Title: Cystin-1 (CYS1), Homo sapiens [Q717R9]

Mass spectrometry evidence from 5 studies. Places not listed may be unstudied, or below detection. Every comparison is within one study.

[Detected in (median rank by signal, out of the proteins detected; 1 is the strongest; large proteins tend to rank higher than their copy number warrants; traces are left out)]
- chorionic villi; no. 590 of 1500 (1 study)

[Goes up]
- human PANC-1 pancreatic cancer cells | RMC-7977 (24 h) vs DMSO | 1.9-fold (n=3)
- human PANC-1 pancreatic cancer cells | RMC-7977 (168 h) vs DMSO | 4.9-fold (n=3)
- formalin-fixed paraffin-embedded testis biopsies from men with azoospermia | Sertoli cell only syndrome vs obstructive azoospermia with normal spermatogenesis | 9.1-fold (n=9)

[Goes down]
- human NCI-H1944 lung adenocarcinoma cells | IFN-γ (48 h) vs no IFN-γ, both with PTP4A1 siRNA | 1.3-fold (n=3)

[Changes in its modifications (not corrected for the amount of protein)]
- S17 phosphorylation (Q717R9): human hepatocellular carcinoma cells, phosphopeptide-enriched | glucagon vs vehicle | 4.5-fold higher (n=4)